# sucD, Succinate--CoA ligase [ADP-forming] subunit alpha in Mycobacterium tuberculosis

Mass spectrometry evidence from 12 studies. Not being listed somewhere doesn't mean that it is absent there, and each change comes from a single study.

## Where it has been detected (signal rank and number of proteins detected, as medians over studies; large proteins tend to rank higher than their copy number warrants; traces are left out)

• cultured cells [no. 96 of 2000 (11 studies, middle half 80 to 160)]

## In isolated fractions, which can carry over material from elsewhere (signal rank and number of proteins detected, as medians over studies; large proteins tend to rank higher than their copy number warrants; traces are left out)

• cultured cells, culture medium [no. 50 of 760 (2 studies, 35 to 64)]

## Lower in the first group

• acid stress pH 4.5 vs pH 6.5, in culture filtrate of Mycobacterium tuberculosis clinical isolate S169 cultures: 4.1× (n=3)